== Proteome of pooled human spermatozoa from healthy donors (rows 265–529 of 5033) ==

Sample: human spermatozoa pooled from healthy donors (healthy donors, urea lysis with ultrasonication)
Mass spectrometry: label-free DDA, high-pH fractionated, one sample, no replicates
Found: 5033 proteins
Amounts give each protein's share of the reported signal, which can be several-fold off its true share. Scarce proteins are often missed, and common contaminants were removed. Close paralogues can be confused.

Trifunctional enzyme subunit beta, mitochondrial (HADHB) [P55084]  0.056%
Glycerol kinase (GK) [P32189]  0.056%
Aspartate--tRNA ligase, cytoplasmic (DARS1) [P14868]  0.055%
E3 ubiquitin-protein ligase HUWE1 (HUWE1) [Q7Z6Z7]  0.055%
LIM and senescent cell antigen-like-containing domain protein 1 (LIMS1/LIMS2) [P48059]  0.055%
Calicin (CCIN) [Q13939]  0.055%
Calcium/calmodulin-dependent protein kinase type II subunit delta (CAMK2D) [Q13557]  0.055%
MYG1 exonuclease (MYG1) [Q9HB07]  0.054%
Peroxiredoxin-4 (PRDX4) [Q13162]  0.054%
Coronin-1B (CORO1B) [Q9BR76]  0.054%
cAMP-dependent protein kinase type II-alpha regulatory subunit (PRKAR2A) [P13861]  0.054%
Fibrous sheath-interacting protein 2 (FSIP2) [Q5CZC0]  0.053%
DmX-like protein 1 (DMXL1) [Q9Y485]  0.052%
Sarcoplasmic/endoplasmic reticulum calcium ATPase 2 (ATP2A2) [P16615]  0.052%
Serine/threonine-protein phosphatase PP1-alpha catalytic subunit (PPP1CA) [P62136]  0.052%
Acetyl-CoA carboxylase 1 (ACACA) [Q13085]  0.052%
Prostaglandin reductase 1 (PTGR1) [Q14914]  0.052%
Pyruvate dehydrogenase E1 component subunit alpha, testis-specific form, mitochondrial (PDHA2) [P29803]  0.052%
26S proteasome regulatory subunit 6A (PSMC3) [P17980]  0.051%
Spermine synthase (SMS) [P52788]  0.051%
Sodium/potassium-transporting ATPase subunit alpha-3 (ATP1A3) [P13637]  0.051%
Stress-70 protein, mitochondrial (HSPA9) [P38646]  0.051%
Coiled-coil domain-containing protein 136 (CCDC136) [Q96JN2]  0.05%
Nicotinamide phosphoribosyltransferase (NAMPT) [P43490]  0.05%
Protein-glutamine gamma-glutamyltransferase 2 (TGM2) [P21980]  0.05%
Phosphoglycerate mutase 1 (PGAM1) [P18669]  0.05%
Macrophage migration inhibitory factor (MIF) [P14174]  0.049%
Armadillo repeat-containing protein 12 (ARMC12) [Q5T9G4]  0.049%
Protein disulfide-isomerase A6 (PDIA6) [Q15084]  0.049%
Serpin B6 (SERPINB6) [P35237]  0.049%
Small ribosomal subunit protein RACK1 (RACK1) [P63244]  0.049%
26S proteasome regulatory subunit 10B (PSMC6) [P62333]  0.049%
V-type proton ATPase catalytic subunit A (ATP6V1A) [P38606]  0.049%
Signal transducer and activator of transcription 1-alpha/beta (STAT1) [P42224]  0.049%
Aminopeptidase B (RNPEP) [Q9H4A4]  0.049%
26S proteasome regulatory subunit 8 (PSMC5) [P62195]  0.048%
14-3-3 protein beta/alpha (YWHAB) [P31946]  0.048%
Isoaspartyl peptidase/L-asparaginase (ASRGL1) [Q7L266]  0.048%
T-complex protein 11 homolog (TCP11) [Q8WWU5]  0.048%
Solute carrier family 25 member 3 (SLC25A3) [Q00325]  0.048%
Ubiquitin carboxyl-terminal hydrolase 5 (USP5) [P45974]  0.048%
Nuclear pore complex protein Nup155 (NUP155) [O75694]  0.047%
Sperm protein associated with the nucleus on the X chromosome C (SPANXC/SPANXD) [Q9NY87]  0.047%
Large ribosomal subunit protein P2 (RPLP2) [P05387]  0.047%
Stress-induced-phosphoprotein 1 (STIP1) [P31948]  0.047%
CD9 antigen (CD9) [P21926]  0.047%
Hsc70-interacting protein (ST13/ST13P4/ST13P5) [P50502]  0.046%
Ubiquitin-like modifier-activating enzyme 6 (UBA6) [A0AVT1]  0.046%
Puromycin-sensitive aminopeptidase (NPEPPS) [P55786]  0.046%
Dolichyl-diphosphooligosaccharide--protein glycosyltransferase 48 kDa subunit (DDOST) [P39656]  0.046%
Small ribosomal subunit protein uS3 (RPS3) [P23396]  0.046%
Inosine-5'-monophosphate dehydrogenase 2 (IMPDH2) [P12268]  0.046%
Cell division control protein 42 homolog (CDC42) [P60953]  0.046%
eIF5-mimic protein 2 (BZW1) [Q7L1Q6]  0.046%
Eukaryotic peptide chain release factor GTP-binding subunit ERF3A (GSPT1) [P15170]  0.045%
POTE ankyrin domain family member E (POTEE/POTEF/POTEI/…) [Q6S8J3]  0.045%
Aspartate aminotransferase, mitochondrial (GOT2) [P00505]  0.045%
Alpha-actinin-1 (ACTN1) [P12814]  0.045%
Alpha-centractin (ACTR1A) [P61163]  0.045%
Tubulin--tyrosine ligase-like protein 12 (TTLL12) [Q14166]  0.045%
Partitioning defective 6 homolog beta (PARD6B) [Q9BYG5]  0.045%
B-cell receptor-associated protein 31 (BCAP31) [P51572]  0.045%
Nuclear pore complex protein Nup93 (NUP93) [Q8N1F7]  0.045%
Platelet-activating factor acetylhydrolase IB subunit beta (PAFAH1B1) [P43034]  0.045%
Eukaryotic translation initiation factor 5A-1 (EIF5A/EIF5A2/EIF5AL1) [P63241]  0.045%
Lactoylglutathione lyase (GLO1) [Q04760]  0.045%
Guanine nucleotide-binding protein G(s) subunit alpha isoforms XLas (GNAS) [Q5JWF2]  0.044%
Alpha-galactosidase A (GLA) [P06280]  0.044%
Anterior gradient protein 2 homolog (AGR2) [O95994]  0.044%
F-actin-capping protein subunit alpha-1 (CAPZA1) [P52907]  0.044%
ADP-ribosyl cyclase/cyclic ADP-ribose hydrolase 1 (CD38) [P28907]  0.043%
2-oxoglutarate dehydrogenase complex component E1 (OGDH) [Q02218]  0.043%
Platelet-activating factor acetylhydrolase IB subunit alpha2 (PAFAH1B2) [P68402]  0.043%
Cytochrome b-c1 complex subunit 1, mitochondrial (UQCRC1) [P31930]  0.043%
E3 ubiquitin-protein ligase TRIM4 (TRIM4) [Q9C037]  0.043%
Mitochondria-eating protein (SPATA18) [Q8TC71]  0.043%
Insulin-degrading enzyme (IDE) [P14735]  0.043%
Maltase-glucoamylase (MGAM) [O43451]  0.043%
Myosin-10 (MYH10) [P35580]  0.043%
Plasma membrane calcium-transporting ATPase 4 (ATP2B4) [P23634]  0.043%
Adipocyte plasma membrane-associated protein (APMAP) [Q9HDC9]  0.042%
Heat shock 70 kDa protein 4 (HSPA4) [P34932]  0.042%
Retinaldehyde dehydrogenase 3 (ALDH1A3) [P47895]  0.042%
Isoleucine--tRNA ligase, cytoplasmic (IARS1) [P41252]  0.042%
Translationally-controlled tumor protein (TPT1) [P13693]  0.041%
Serine/threonine-protein phosphatase 2A catalytic subunit beta isoform (PPP2CB/PPP2CA) [P62714]  0.041%
Protein DOP1B (DOP1B) [Q9Y3R5]  0.041%
Spectrin alpha chain, non-erythrocytic 1 (SPTAN1) [Q13813]  0.041%
Succinyl-CoA:3-ketoacid coenzyme A transferase 1, mitochondrial (OXCT1) [P55809]  0.041%
Proteasome subunit alpha type-1 (PSMA1) [P25786]  0.04%
Ubiquitin carboxyl-terminal hydrolase 9X (USP9X) [Q93008]  0.04%
Uromodulin (UMOD) [P07911]  0.04%
N-acetylneuraminate-9-phosphate synthase (NANS) [Q9NR45]  0.04%
Transmembrane protease serine 2 (TMPRSS2) [O15393]  0.04%
Ribose-phosphate pyrophosphokinase 1 (PRPS1) [P60891]  0.04%
Dynein axonemal heavy chain 7 (DNAH7) [Q8WXX0]  0.04%
UMP-CMP kinase (CMPK1) [P30085]  0.04%
26S proteasome regulatory subunit 4 (PSMC1) [P62191]  0.039%
Ras-related protein Rab-3B (RAB3B) [P20337]  0.039%
Alpha-crystallin B chain (CRYAB) [P02511]  0.039%
Alpha-soluble NSF attachment protein (NAPA) [P54920]  0.039%
Proteasome subunit alpha type-7 (PSMA7) [O14818]  0.039%
Histone H3.2 (H3C15/H3-4/H3-3A/…) [Q71DI3]  0.039%
Glutamine--tRNA ligase (QARS1) [P47897]  0.039%
Lysosome-associated membrane glycoprotein 1 (LAMP1) [P11279]  0.039%
Arginine--tRNA ligase, cytoplasmic (RARS1) [P54136]  0.039%
Aldo-keto reductase family 1 member B1 (AKR1B1) [P15121]  0.039%
Importin-5 (IPO5) [O00410]  0.038%
Cysteine-rich secretory protein 2 (CRISP2) [P16562]  0.038%
Actin-related protein 3 (ACTR3) [P61158]  0.038%
Protein S100-A11 (S100A11) [P31949]  0.038%
Sperm acrosome membrane-associated protein 4 (SPACA4) [Q8TDM5]  0.038%
UTP--glucose-1-phosphate uridylyltransferase (UGP2) [Q16851]  0.038%
Sodium/potassium-transporting ATPase subunit alpha-4 (ATP1A4) [Q13733]  0.038%
Large ribosomal subunit protein uL10 (RPLP0/RPLP0P6) [P05388]  0.037%
Endoplasmic reticulum resident protein 44 (ERP44) [Q9BS26]  0.037%
cAMP-dependent protein kinase type I-alpha regulatory subunit (PRKAR1A) [P10644]  0.037%
Prosaposin (PSAP) [P07602]  0.037%
Ras-related C3 botulinum toxin substrate 1 (RAC1/RAC2) [P63000]  0.037%
S-formylglutathione hydrolase (ESD) [P10768]  0.037%
Prostaglandin E synthase 3 (PTGES3) [Q15185]  0.037%
Delta(3,5)-Delta(2,4)-dienoyl-CoA isomerase, mitochondrial (ECH1) [Q13011]  0.037%
Vigilin (HDLBP) [Q00341]  0.037%
Carnitine O-palmitoyltransferase 1, muscle isoform (CPT1B) [Q92523]  0.036%
Intermembrane lipid transfer protein VPS13C (VPS13C) [Q709C8]  0.036%
Glutathione hydrolase 1 proenzyme (GGT1/GGT3P/GGT2P) [P19440]  0.036%
Annexin A7 (ANXA7) [P20073]  0.036%
Elongation factor Tu, mitochondrial (TUFM) [P49411]  0.036%
Succinate--CoA ligase [ADP-forming] subunit beta, mitochondrial (SUCLA2) [Q9P2R7]  0.036%
Non-selective voltage-gated ion channel VDAC1 (VDAC1) [P21796]  0.036%
Calpain small subunit 1 (CAPNS1) [P04632]  0.036%
Protein NDRG3 (NDRG3) [Q9UGV2]  0.036%
Carnitine O-palmitoyltransferase 2, mitochondrial (CPT2) [P23786]  0.036%
Transmembrane emp24 domain-containing protein 7 (TMED7) [Q9Y3B3]  0.036%
Acrosomal protein SP-10 (ACRV1) [P26436]  0.036%
Lysine--tRNA ligase (KARS1) [Q15046]  0.035%
Prostasin (PRSS8) [Q16651]  0.035%
Synaptophysin-like protein 1 (SYPL1) [Q16563]  0.035%
Acetyl-CoA acetyltransferase, cytosolic (ACAT2) [Q9BWD1]  0.035%
Proteasome subunit alpha type-6 (PSMA6) [P60900]  0.035%
Palmitoyl-protein thioesterase ABHD10, mitochondrial (ABHD10) [Q9NUJ1]  0.035%
Annexin A4 (ANXA4) [P09525]  0.035%
Exportin-7 (XPO7) [Q9UIA9]  0.035%
Actin, alpha skeletal muscle (ACTA1/ACTC1/ACTA2/…) [P68133]  0.035%
Adenylate kinase isoenzyme 1 (AK1) [P00568]  0.035%
Transmembrane emp24 domain-containing protein 10 (TMED10) [P49755]  0.035%
Spectrin beta chain, non-erythrocytic 1 (SPTBN1) [Q01082]  0.035%
Alpha-aminoadipic semialdehyde dehydrogenase (ALDH7A1) [P49419]  0.035%
Protein phosphatase 1 regulatory subunit 7 (PPP1R7) [Q15435]  0.035%
Mannose-1-phosphate guanylyltransferase catalytic subunit beta (GMPPB) [Q9Y5P6]  0.034%
Bifunctional phosphoribosylaminoimidazole carboxylase/phosphoribosylaminoimidazole succinocarboxamide synthetase (PAICS) [P22234]  0.034%
DCC-interacting protein 13-beta (APPL2) [Q8NEU8]  0.034%
Small ribosomal subunit protein eS1 (RPS3A) [P61247]  0.034%
Threonine--tRNA ligase 1, cytoplasmic (TARS1) [P26639]  0.034%
Sperm surface protein Sp17 (SPA17) [Q15506]  0.034%
Eukaryotic translation initiation factor 3 subunit L (EIF3L) [Q9Y262]  0.034%
UDP-glucose 6-dehydrogenase (UGDH) [O60701]  0.034%
Copine-3 (CPNE3) [O75131]  0.034%
SEC14-like protein 2 (SEC14L2) [O76054]  0.034%
Elongin-C (ELOC) [Q15369]  0.034%
2',3'-cyclic-nucleotide 3'-phosphodiesterase (CNP) [P09543]  0.034%
Vesicle-associated membrane protein 3 (VAMP3) [Q15836]  0.034%
Ciliary microtubule inner protein 2A (CIMIP2A) [Q6J272]  0.034%
Medium-chain specific acyl-CoA dehydrogenase, mitochondrial (ACADM) [P11310]  0.033%
Tektin-2 (TEKT2) [Q9UIF3]  0.033%
EF-hand domain-containing protein 1 (EFHC1) [Q5JVL4]  0.033%
Single-stranded DNA-binding protein, mitochondrial (SSBP1) [Q04837]  0.033%
Eukaryotic translation initiation factor 4 gamma 1 (EIF4G1) [Q04637]  0.033%
Cytoplasmic dynein 1 light intermediate chain 2 (DYNC1LI2) [O43237]  0.033%
Eukaryotic translation initiation factor 5B (EIF5B) [O60841]  0.033%
Proteasome subunit alpha type-3 (PSMA3) [P25788]  0.033%
Short-chain specific acyl-CoA dehydrogenase, mitochondrial (ACADS) [P16219]  0.033%
Eukaryotic translation initiation factor 2 subunit 3 (EIF2S3/EIF2S3B) [P41091]  0.033%
Echinoderm microtubule-associated protein-like 2 (EML2) [O95834]  0.033%
Ras-related protein Rap-1b (RAP1B/RAP1BL) [P61224]  0.033%
Glutamine amidotransferase-like class 1 domain-containing protein 3, mitochondrial (GATD3) [P0DPI2]  0.033%
Glutathione S-transferase Mu 1 (GSTM1) [P09488]  0.033%
Exportin-2 (CSE1L) [P55060]  0.033%
Erlin-2 (ERLIN2) [O94905]  0.032%
Cytochrome c oxidase subunit 2 (MT-CO2) [P00403]  0.032%
L-lactate dehydrogenase B chain (LDHB) [P07195]  0.032%
Translin (TSN) [Q15631]  0.032%
Carbonic anhydrase 4 (CA4) [P22748]  0.032%
Homogentisate 1,2-dioxygenase (HGD) [Q93099]  0.032%
Ras-related protein Rab-27B (RAB27B) [O00194]  0.032%
Nucleoside diphosphate kinase A (NME1) [P15531]  0.032%
Transforming growth factor beta receptor type 3 (TGFBR3) [Q03167]  0.032%
Oxaloacetate tautomerase FAHD2A, mitochondrial (FAHD2A) [Q96GK7]  0.032%
Mucin-6 (MUC6) [Q6W4X9]  0.032%
Cystatin-S (CST4) [P01036]  0.031%
Glycodelin (PAEP) [P09466]  0.031%
DnaJ homolog subfamily C member 3 (DNAJC3) [Q13217]  0.031%
Inorganic pyrophosphatase (PPA1) [Q15181]  0.031%
Plastin-3 (PLS3) [P13797]  0.031%
General vesicular transport factor p115 (USO1) [O60763]  0.031%
Dual specificity mitogen-activated protein kinase kinase 2 (MAP2K2) [P36507]  0.031%
Ubiquitin carboxyl-terminal hydrolase 7 (USP7) [Q93009]  0.031%
Peptidyl-prolyl cis-trans isomerase FKBP5 (FKBP5) [Q13451]  0.031%
Tektin-1 (TEKT1) [Q969V4]  0.031%
Oxysterol-binding protein 1 (OSBP) [P22059]  0.031%
Mitogen-activated protein kinase 1 (MAPK1) [P28482]  0.03%
Proteasome subunit alpha type-5 (PSMA5) [P28066]  0.03%
Protein S100-A8 (S100A8) [P05109]  0.03%
Adhesion G-protein coupled receptor G2 (ADGRG2) [Q8IZP9]  0.03%
Protein phosphatase 3 catalytic subunit alpha (PPP3CA) [Q08209]  0.03%
Eukaryotic translation initiation factor 3 subunit B (EIF3B) [P55884]  0.03%
S-adenosylhomocysteine hydrolase-like protein 1 (AHCYL1) [O43865]  0.03%
Adenylyl cyclase-associated protein 1 (CAP1) [Q01518]  0.03%
NADH-cytochrome b5 reductase 3 (CYB5R3) [P00387]  0.03%
Delta-aminolevulinic acid dehydratase (ALAD) [P13716]  0.03%
AP-2 complex subunit beta (AP2B1) [P63010]  0.03%
Leucine--tRNA ligase, cytoplasmic (LARS1) [Q9P2J5]  0.03%
Actin-related protein 2 (ACTR2) [P61160]  0.03%
Parkinson disease protein 7 (PARK7) [Q99497]  0.03%
Glutamate dehydrogenase 1, mitochondrial (GLUD1/GLUD2) [P00367]  0.03%
ADP/ATP translocase 2 (SLC25A5) [P05141]  0.03%
Calmegin (CLGN) [O14967]  0.03%
Dynamin-2 (DNM2) [P50570]  0.029%
Very long-chain specific acyl-CoA dehydrogenase, mitochondrial (ACADVL) [P49748]  0.029%
Glutathione S-transferase A2 (GSTA2) [P09210]  0.029%
Fascin-3 (FSCN3) [Q9NQT6]  0.029%
DnaJ homolog subfamily C member 5 (DNAJC5) [Q9H3Z4]  0.029%
Xaa-Pro aminopeptidase 1 (XPNPEP1) [Q9NQW7]  0.029%
Cytochrome c oxidase subunit 6A1, mitochondrial (COX6A1) [P12074]  0.029%
Eukaryotic translation initiation factor 3 subunit C (EIF3C/EIF3CL) [Q99613]  0.029%
Shootin-1 (SHTN1) [A0MZ66]  0.029%
RuvB-like 1 (RUVBL1) [Q9Y265]  0.029%
Phospholipid-transporting ATPase IA (ATP8A1) [Q9Y2Q0]  0.029%
Procollagen-lysine,2-oxoglutarate 5-dioxygenase 1 (PLOD1) [Q02809]  0.028%
Malate dehydrogenase, cytoplasmic (MDH1) [P40925]  0.028%
Plectin (PLEC) [Q15149]  0.028%
1,4-alpha-glucan-branching enzyme (GBE1) [Q04446]  0.028%
Small ribosomal subunit protein uS4 (RPS9) [P46781]  0.028%
Ectonucleotide pyrophosphatase/phosphodiesterase family member 3 (ENPP3) [O14638]  0.028%
Proteasome activator complex subunit 1 (PSME1) [Q06323]  0.028%
Prenylcysteine oxidase 1 (PCYOX1) [Q9UHG3]  0.028%
Peroxisomal multifunctional enzyme type 2 (HSD17B4) [P51659]  0.028%
26S proteasome non-ATPase regulatory subunit 14 (PSMD14) [O00487]  0.028%
Cytoplasmic dynein 1 light intermediate chain 1 (DYNC1LI1) [Q9Y6G9]  0.028%
Glutathione peroxidase 1 (GPX1) [P07203]  0.028%
Galectin-1 (LGALS1) [P09382]  0.028%
Cilia- and flagella-associated protein 52 (CFAP52) [Q8N1V2]  0.028%
Syntaxin-binding protein 2 (STXBP2) [Q15833]  0.028%
Endosome/lysosome-associated apoptosis and autophagy regulator 1 (ELAPOR1) [Q6UXG2]  0.027%
Sperm equatorial segment protein 1 (SPESP1) [Q6UW49]  0.027%
Unconventional myosin-Id (MYO1D) [O94832]  0.027%
Coatomer subunit delta (ARCN1) [P48444]  0.027%
Electron transfer flavoprotein subunit alpha, mitochondrial (ETFA) [P13804]  0.027%
Cytoplasmic dynein 1 intermediate chain 2 (DYNC1I2) [Q13409]  0.027%
Tryptophan--tRNA ligase, cytoplasmic (WARS1) [P23381]  0.027%
Acylamino-acid-releasing enzyme (APEH) [P13798]  0.027%
DNA damage-binding protein 1 (DDB1) [Q16531]  0.027%
Tyrosine--tRNA ligase, cytoplasmic (YARS1) [P54577]  0.027%
E3 ubiquitin-protein ligase RNF213 (RNF213) [Q63HN8]  0.027%
Actin-related protein T2 (ACTRT2) [Q8TDY3]  0.027%
Superoxide dismutase [Cu-Zn] (SOD1) [P00441]  0.027%
Aspartyl aminopeptidase (DNPEP) [Q9ULA0]  0.027%
CD81 antigen (CD81) [P60033]  0.027%
Proteasome subunit beta type-1 (PSMB1) [P20618]  0.027%
Transmembrane emp24 domain-containing protein 9 (TMED9) [Q9BVK6]  0.026%
V-type proton ATPase subunit B, brain isoform (ATP6V1B2) [P21281]  0.026%
ADP-ribosylation factor-like protein 1 (ARL1) [P40616]  0.026%
Actin-related protein 2/3 complex subunit 2 (ARPC2) [O15144]  0.026%
Stabilizer of axonemal microtubules 1 (SAXO1) [Q8IYX7]  0.026%
Nuclear migration protein nudC (NUDC) [Q9Y266]  0.026%